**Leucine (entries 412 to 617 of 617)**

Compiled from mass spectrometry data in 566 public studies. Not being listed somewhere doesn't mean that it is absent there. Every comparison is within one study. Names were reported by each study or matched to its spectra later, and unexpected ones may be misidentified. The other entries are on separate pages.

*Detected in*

• cultured cells (Streptococcus gordonii) [1 study]
• cultured cells (Streptococcus oralis) [1 study]
• feces (Sus scrofa) [1 study]
• feces (Sus scrofa with Escherichia coli) [1 study]
• liver (Sus scrofa) [1 study]
• cultured cells (Synechocystis sp. PCC 6803) [1 study]
• cultured cells (Toxoplasma gondii) [1 study]
• bradyzoite tissue cysts (Toxoplasma gondii) [1 study]
• flag leaf (Triticum aestivum) [1 study]
• cultured cells (Trypanosoma brucei brucei) [1 study]
• seed (Vigna unguiculata) [1 study]
• wine (Vitis vinifera) [1 study]
• endosperm (Zea mays) [1 study]
• leaf (Zea mays with Cochliobolus heterostrophus) [1 study]
• shoot (Zea mays) [1 study]
• edible part (Zea mays) [1 study]
• gut (microbial community with Mus musculus) [1 study]
• small intestine contents (microbial community with Mus musculus) [1 study]
• cecal contents (microbial community with Mus musculus) [1 study]
• stromatolite mat (microbial community) [1 study]
• dental plaque (microbial community with Homo sapiens) [1 study]
• feces (microbial community with Mus musculus) [1 study]
• sea ice (microbial community) [1 study]
• feces (microbial community with Canis lupus familiaris) [1 study]
• small intestine lumen (microbial community with Homo sapiens) [1 study]
• stool (microbial community with Homo sapiens) [1 study]
• lake water (microbial community) [1 study]
• coastal seawater (microbial community) [1 study]
• open ocean seawater (microbial community) [1 study]
• cultured cells (microbial community) [1 study]
• surface seawater (microbial community) [1 study]
• deep chlorophyll maximum (microbial community) [1 study]
• seawater (microbial community) [1 study]
• oceanic water column (microbial community) [1 study]

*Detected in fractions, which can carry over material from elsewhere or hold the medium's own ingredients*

• HL-1 cells, culture medium (Mus musculus) [2 studies]
• culture medium (Mus musculus) [2 studies]
• cultured cells, culture medium (Acinetobacter johnsonii) [1 study]
• cultured cells, culture medium (Acinetobacter radioresistens) [1 study]
• cultured cells, culture medium (Acutalibacter muris) [1 study]
• cultured cells, culture medium (Akkermansia muciniphila) [1 study]
• cultured cells, culture medium (Bacteroides caecimuris) [1 study]
• cultured cells, culture medium (Bifidobacterium animalis) [1 study]
• cultured cells, culture medium (Blautia coccoides) [1 study]
• cultured cells, culture medium (Clostridium innocuum) [1 study]
• cultured cells, culture medium (Eggerthella lenta) [1 study]
• cultured cells, culture medium (Enterocloster clostridioformis) [1 study]
• cultured cells, culture medium (Enterococcus faecalis) [1 study]
• cultured cells, culture medium (Escherichia coli) [1 study]
• cultured cells, culture medium (Flavonifractor plautii) [1 study]
• breast milk, fat fraction (Homo sapiens) [1 study]
• breast milk, skim fraction (Homo sapiens) [1 study]
• endometrial mesenchymal stem cells, culture medium (Homo sapiens) [1 study]
• HT-29 cells, culture medium (Homo sapiens) [1 study]
• Caco-2 cells, culture medium (Homo sapiens) [1 study]
• BT-474 cells, culture medium (Homo sapiens) [1 study]
• culture medium (Homo sapiens) [1 study]
• CAR-T cells, culture medium (Homo sapiens) [1 study]
• erythrocyte culture medium, culture medium (Homo sapiens) [1 study]
• erythrocyte culture medium, culture medium (Homo sapiens with Babesia divergens) [1 study]
• lymphoblastoid cell lines, culture medium (Homo sapiens) [1 study]
• neural progenitor cells, culture medium (Homo sapiens) [1 study]
• cultured cells, culture medium (Limosilactobacillus reuteri) [1 study]
• cultured cells, culture medium (Muribaculum intestinale) [1 study]
• C2C12 myotubes, culture medium (Mus musculus) [1 study]
• heart interstitial fluid, interstitial fluid (Mus musculus) [1 study]
• kidney interstitial fluid, interstitial fluid (Mus musculus) [1 study]
• liver interstitial fluid, interstitial fluid (Mus musculus) [1 study]
• lung interstitial fluid, interstitial fluid (Mus musculus) [1 study]
• mesenchymal stem cells, cytosol (Mus musculus) [1 study]
• mesenchymal stem cells, mitochondria (Mus musculus) [1 study]
• cultured cells, culture medium (Streptococcus mutans) [1 study]
• HEC-1-A cells, culture medium (Streptococcus pyogenes with Homo sapiens) [1 study]
• cultured cells, culture medium (Turicimonas muris) [1 study]
• cultured cells, culture medium (Veillonella parvula) [1 study]
• feces, extracellular vesicles (microbial community with Homo sapiens) [1 study]

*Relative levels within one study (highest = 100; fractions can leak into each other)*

• Canis lupus familiaris: ileum 100, duodenum 44, colon 3, rectum 2

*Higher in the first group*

• glucose deprivation (24 h) vs untreated — human BIN-67 ovarian cancer cells — 2x (n=4)
• glutamine deprivation (24 h) vs untreated — human BIN-67 ovarian cancer cells — 3.8x (n=4)
• insulin withdrawal (about 8 h) vs insulin infusion in type 1 diabetes — blood plasma of adult humans — 2x (n=8)
• type 1 diabetes after insulin withdrawal vs non-diabetic controls — blood plasma of adult humans — 1.8x (n=8)
• gestational diabetes vs healthy pregnancy — blood plasma of pregnant women — 1.9x (n=20)
• diabetic vs healthy, both fasted — serum of pet dogs — 1.7x (n=9)
• chronic 1% CCl4 vs olive oil control — serum of adult mice — 1.9x (n=6)
• chronic 5% CCl4 vs olive oil control — serum of adult mice — 2.3x (n=6)
• chronic 10% CCl4 vs olive oil control — serum of adult mice — 2.2x (n=6)
• Hif1a knockout vs wild type, both untreated — bone marrow-derived macrophages from mice — 1.6x (n=4)
• bleomycin (1 week) vs saline — bronchoalveolar lavage fluid of adult male C57BL/6 mice — 1.6x (n=6)
• 20 mM dimethylmalonate vs untreated — human BT-474 breast cancer cells — 3x (n=3)
• 1 µM rotenone vs untreated (24 h) — human BT-474 breast cancer cells — 1.5x (n=3)
• 2 µM rotenone vs untreated (24 h) — human BT-474 breast cancer cells — 1.6x (n=3)
• 5 µM rotenone vs untreated (24 h) — human BT-474 breast cancer cells — 1.7x (n=3)
• 20 µM rotenone vs untreated (24 h) — human BT-474 breast cancer cells — 2.1x (n=3)
• 40 µM rotenone vs untreated (24 h) — human BT-474 breast cancer cells — 1.8x (n=3)
• 10 µM Fasnall vs vehicle — human BT-474 breast cancer cells — 1.6x (n=3)
• 20 µM Fasnall vs vehicle — human BT-474 breast cancer cells — 2.1x (n=3)
• 40 µM Fasnall vs vehicle — human BT-474 breast cancer cells — 4.6x (n=3)
• 40 uM Fasnall vs untreated — human BT-474 breast cancer cells (intracellular metabolites) — 2.2x (n=3)
• DSS colitis (1.5% DSS for 5 days) vs control — cecal contents of C57BL/6 mice — 23x (n=5)
• ampicillin vs vehicle, both with mock gavage — cecum tissue of 8-week-old female C57BL/6J mice — 1.8x (n=5)
• streptozotocin-induced type 1 diabetes vs vehicle — cortex of microwave-fixed adult mice — 2.1x (n=7)
• LPM virulence-inducing medium (20 h) vs LB rich medium — Salmonella Typhimurium ATCC 14028 cells grown in Luria-Bertani medium — 1.7x (n=3)
• nos complement vs nos mutant — Staphylococcus aureus cells grown 4 h in tryptic soy broth without dextrose — 2x (n=3)
• pSymB deletion vs wild type — intracellular metabolites of Sinorhizobium meliloti Rm2011 cells grown in M9 minimal medium with sucrose — 3.9x (n=5)
• pSymA and pSymB double deletion vs wild type — intracellular metabolites of Sinorhizobium meliloti Rm2011 cells grown in M9 minimal medium with sucrose — 2.7x (n=5)
• rapamycin vs DMSO, wild-type — Saccharomyces cerevisiae cells grown in YPAD medium — 1.6x (n=4)
• rapamycin vs DMSO, gem1 knockout — Saccharomyces cerevisiae cells grown in YPAD medium — 2.8x (n=4)
• MOPS rich medium vs MOPS minimal medium, growth stages pooled — Escherichia coli BW25113 cells grown in MOPS rich medium vs Escherichia coli BW25113 cells grown in MOPS minimal medium with glucose — 39x (n=12)
• 4 h methionine removal vs 0 h (methionine-supplemented) — met6 knockout Saccharomyces cerevisiae CEN.PK cells — 7.5x (n=3)
• 15 h methionine removal vs 0 h (methionine-supplemented) — met6 knockout Saccharomyces cerevisiae CEN.PK cells — 21x (n=3)
• 4 h after SAM withdrawal vs 0 h — SAM1 SAM2 double-knockout Saccharomyces cerevisiae cells (CEN.PK) — 3.7x (n=3)
• 6 h after SAM withdrawal vs 0 h — SAM1 SAM2 double-knockout Saccharomyces cerevisiae cells (CEN.PK) — 5x (n=3)
• 15 h after SAM withdrawal vs 0 h — SAM1 SAM2 double-knockout Saccharomyces cerevisiae cells (CEN.PK) — 4.5x (n=3)
• PolG D256A mutant vs wild-type PolG tumor-derived cell lines — culture medium conditioned by mouse non-small-cell lung cancer tumor-derived cell lines — 2.9x (n=4)
• streptozotocin-induced type 1 diabetes vs vehicle — dorsal vagal complex of microwave-fixed adult mice — 2.3x (n=8)
• drought vs control conditions during seed production — embryos dissected from dry mature seeds of barley landrace HOR 2110 (B1) — 1.7x (n=3)
• 5 nM rotenone vs vehicle (DMSO) — whole zebrafish embryos at 48 h post-fertilization — 1.6x (n=3)
• early stage ESCC tumour vs normal tissue — esophageal mucosa tissue from people with or without esophageal squamous cell carcinoma — 1.7x (n=16)
• Escherichia coli colonization vs germ-free — feces of germ-free C57BL/6 mice — 2.3x (n=3)
• clindamycin with placebo (days 26-28) vs baseline — feces of healthy adult domestic shorthair cats — 1.7x (n=8)
• clindamycin with synbiotic (days 26-28) vs baseline — feces of healthy adult domestic shorthair cats — 2.7x (n=8)
• colorectal cancer vs healthy control — extracellular vesicles isolated from stool of adults — 2.1x (n=36)
• exclusive enteral nutrition diet vs omnivore diet — stool of healthy adult volunteers — 2x (n=10)
• Crohn's disease vs healthy controls — human feces — 2x (n=27)
• specific pathogen free microbiota vs germ-free — feces of adult male C57BL/6 mice — 3.6x (n=6)
• high temperature vs control temperature, 7 days — flag leaves of bread wheat cultivar Sonalika — 2.5x (n=6)
• high temperature vs control temperature, 10 days — flag leaves of stay-green bread wheat genotype — 2.5x (n=6)
• muscle insulin receptor and IGF-1 receptor double knockout vs control, both saline-treated — gastrocnemius muscle of mice — 1.6x (n=6)
• mdx vs C57BL10 control, both sedentary — gastrocnemius muscle of adult male mice — 1.8x (n=5)
• 48 h fasting vs control — gastrocnemius muscle of 4-month-old male C57BL/6J mice — 2.5x (n=4)
• KPC tumor-bearing vs saline control, young mice — gastrocnemius muscle of young (8-week-old) male mice — 2.3x (n=5)
• streptozotocin-induced type 1 diabetes vs vehicle — hippocampus of microwave-fixed adult mice — 1.5x (n=8)
• ndufs2-/- vs wild type — whole 7-day-old zebrafish larvae — 14x (n=3)
• 2.0% PEG6000 vs no PEG6000 in AtGolS2 line 5 — leaves of in vitro cultured hybrid aspen T89 shoots — 3.2x (n=5)
• Cochliobolus heterostrophus inoculation vs mock, both at 28°C — leaves of 14-day-old maize plants — 3x (n=6)
• Cochliobolus heterostrophus inoculation vs mock, both after heat stress and return to 28°C — leaves of 14-day-old maize plants — 6.8x (n=4)
• ischemic cardiomyopathy vs donor, males — left ventricular myocardium of human hearts — 1.7x (n=7)
• day 1 vs day 7 after birth — liver of C57BL/6 mice — 2.3x (n=3)
• homocysteine medium (24 h) vs methionine medium — human MDA-MB-468 breast cancer cells — 2.3x (n=4)
• homocysteine medium (48 h) vs methionine medium — human MDA-MB-468 breast cancer cells — 2.9x (n=4)
• SHIN1 (1.25 uM) vs vehicle, both in 2000 nM folic acid — mouse erythroleukemia (MEL) cells — 1.7x (n=3)
• primary fibrolamellar carcinoma vs adjacent non-malignant liver — tumor tissue from people with fibrolamellar carcinoma vs liver tissue from people — 4.5x (n=6)
• once-daily prednisone vs vehicle — quadriceps muscle of 6-month-old male DBA/2J-mdx mice — 1.6x (n=3)
• Prdx2 knockout vs wild type, biotin-negative cells at 15 days — red blood cells of adult male C57BL/6 mice — 1.8x (n=4)
• 15 days of water withholding vs well-watered control — roots of six-month-old potted Haloxylon salicornicum seedlings — 5.1x (n=4)
• soaked 5 h vs control (unsoaked) seeds — seeds of cowpea (Vigna unguiculata) — 2x (n=3)
• germinated 24 h (30 °C, 6 h light, 110% water) vs soaked 5 h — seeds of cowpea (Vigna unguiculata) — 5.6x (n=3)
• 35 °C vs 25 °C germination, both dark and 80% water — seeds of cowpea (Vigna unguiculata) — 5.2x (n=3)
• 35 °C vs 25 °C germination, both 12 h light and 140% water — seeds of cowpea (Vigna unguiculata) — 1.6x (n=3)
• early imbibition at 25°C (12 h) vs dry seeds — seeds of Lens culinaris cv. Anicia — 4.3x (n=3)
• late (24 h) vs early (12 h) imbibition at 25°C — seeds of Lens culinaris cv. Anicia — 6.7x (n=3)
• early imbibition at 30°C (8 h) vs dry seeds — seeds of Lens culinaris cv. Anicia — 5.4x (n=3)
• late (24 h) vs early (8 h) imbibition at 30°C — seeds of Lens culinaris cv. Anicia — 4.8x (n=3)
• 12 h vs 2 min after shift from high CO2 to ambient air, cytGLYK line — shoots of 2-week-old Arabidopsis thaliana Col plants grown under high CO2 — 4.2x (n=3)
• 24 h vs 2 min after shift from high CO2 to ambient air, cytGLYK line — shoots of 2-week-old Arabidopsis thaliana Col plants grown under high CO2 — 2.2x (n=3)
• muscle insulin receptor and IGF-1 receptor double knockout vs control — skeletal muscle of mice — 1.8x (n=6)
• streptozotocin vs control — skeletal muscle of mice — 2.1x (n=6)
• 5-FU vs untreated, in tumor-bearing mice — skeletal muscle of BALB/c mice — 2.5x (n=6)
• cholelithiasis with Liver-Gallbladder Damp-Heat syndrome vs healthy — urine of adults with cholelithiasis vs urine of adults — 1.6x (n=28)

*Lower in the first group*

• MDI differentiation day 4 vs undifferentiated — mouse 3T3-L1 cells — 1.6x (n=3)
• MDI differentiation day 8 vs undifferentiated — mouse 3T3-L1 cells — 12x (n=3)
• day 7 of differentiation vs day 0, control siRNA — mouse 3T3-L1 cells — 2.7x (n=3)
• 120 min vs 0 min of insulin infusion, late fasting — blood plasma of fasting northern elephant seals — 1.6x (n=5)
• long-chain triglyceride ketogenic diet vs control diet — plasma of mice bearing A375 human melanoma xenografts — 1.6x (n=11)
• LCT-MCT ketogenic diet vs control diet — plasma of mice bearing A375 human melanoma xenografts — 1.6x (n=10)
• 4 h fast vs fed, SIRT1 overexpression — serum of 15-month-old male mice — 1.7x (n=7)
• sepsis-induced direct ARDS vs non-ARDS controls — serum of human adults — 1.7x (n=30)
• nurses aged 7-10 days vs newly emerged workers — brains of honeybee workers — 2.1x (n=15)
• new foragers vs newly emerged workers — brains of honeybee workers — 1.9x (n=11)
• experienced foragers vs newly emerged workers — brains of honeybee workers — 3.1x (n=11)
• experienced foragers vs new foragers — brains of honeybee workers — 1.7x (n=11)
• antimicrobials vs untreated control — brain of adult zebrafish — 1.5x (n=8)
• vancomycin vs placebo, both on high-fat diet — cecal contents of 129S1/SvImJ mice — 1.9x (n=4)
• metronidazole vs placebo, both on high-fat diet — cecal contents of C57BL/6J mice — 2.8x (n=4)
• vancomycin vs placebo, both on high-fat diet — cecal contents of C57BL/6J mice — 4.3x (n=4)
• simplified microbiota colonization vs germ-free — cecum content of 12-week-old mice — 1.7x (n=8)
• SPF microbiota colonization vs germ-free — cecum content of 12-week-old mice — 8.7x (n=7)
• amoxicillin vs vehicle — luminal contents of the cecum of C57BL/6 mice — 1.7x (n=6)
• fiber-rich vs fiber-free diet, both colonized with 14SM — cecal contents of BALB/c mice colonized with a 14-member synthetic human gut microbiota — 12x (n=4)
• 14SM colonization vs germ-free, both on fiber-rich diet — cecal contents of BALB/c mice colonized with a 14-member synthetic human gut microbiota vs cecal contents of germ-free BALB/c mice — 5.6x (n=4)
• Fragile X syndrome vs typically developing — postmortem cortex of adult human males — 2.4x (n=6)
• amoxicillin vs vehicle — luminal contents of the colon of C57BL/6 mice — 1.7x (n=5)
• concanamycin A vs DMSO, wild-type — Saccharomyces cerevisiae cells grown in YPAD medium — 1.6x (n=4)
• 0.15 mM MnCl2 for 60 min vs untreated, yqgC sodA deletion — Bacillus subtilis CU1065 cells grown in LB — 2.5x (n=3)
• Bacteroides acidifaciens colonization vs germ-free — feces of germ-free C57BL/6 mice — 5.3x (n=4)
• clindamycin with synbiotic (end of 21-day treatment) vs baseline — feces of healthy adult domestic shorthair research cats — 3.1x (n=7)
• MGB32 (24 h) vs untreated — human HCT-116 colorectal cancer cells — 1.9x (n=4)
• SNAT2 knockout (no doxycycline) vs SNAT2 re-expressed (doxycycline) — mouse HY15549 iSNAT2 KPC pancreatic cancer cells (endogenous Slc38a2 deleted, dox-inducible human SLC38A2) — 2.1x (n=5)
• atovaquone (10x IC50, 2.5 h) vs untreated — MACS-purified trophozoite-stage Plasmodium falciparum-infected red blood cells from culture — 1.8x (n=3)
• Dars2 knockout vs control, both Dars2 fl/fl mice given tamoxifen — intestinal epithelial cells from the proximal small intestine of adult Dars2 fl/fl mice — 1.7x (n=8)
• low-nutrient diet vs standard diet, in control larvae — whole wandering third-instar larvae of Drosophila melanogaster carrying daGAL4 driver only — 1.7x (n=5)
• day 28 vs day 7 after birth — liver of C57BL/6 mice — 2.6x (n=5)
• Fasnall (6 h) vs control — liver of adult female NSG mice — 1.7x (n=3)
• LCT-MCT ketogenic diet vs control diet — A375 human melanoma xenograft tumors in mice — 1.5x (n=10)
• Leishmania donovani infection (12 h) vs uninfected — human monocyte-derived macrophages differentiated with M-CSF — 2.1x (n=7)
• Leishmania donovani infection (36 h) vs uninfected — human monocyte-derived macrophages differentiated with M-CSF — 1.8x (n=5)
• BST204 100 mg/kg plus 5-FU vs 5-FU alone, in tumor-bearing mice — skeletal muscle of BALB/c mice — 1.8x (n=6)
• fasting for 4 hours vs fed ad libitum — whole Caenorhabditis elegans worms — 3x (n=3)

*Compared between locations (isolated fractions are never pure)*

• ccRCC tumour vs adjacent normal kidney, both sampled intraoperatively in vivo — Homo sapiens — 2.4x higher (n=5)
• colon vs ileum — intestinal contents of healthy adult dogs — 9x lower (n=6)
• kidney vs liver — Mus musculus — 1.6x lower (n=3)
• kidney vs heart interstitial fluid — Mus musculus interstitial fluid — 1.7x higher (n=8)
• leaf vs acorn — Quercus ilex — 3.6x lower (n=3)
• liver vs heart — Mus musculus — 1.7x higher (n=8)
• liver vs heart interstitial fluid — Mus musculus interstitial fluid — 1.6x higher (n=8)
• root vs leaf — Quercus ilex — quantified only in Leaf (n=3)
• 175 m vs deep chlorophyll maximum — suspended particulate matter from the North Pacific Subtropical Gyre collected on 0.2 um filters — 2x lower (n=33)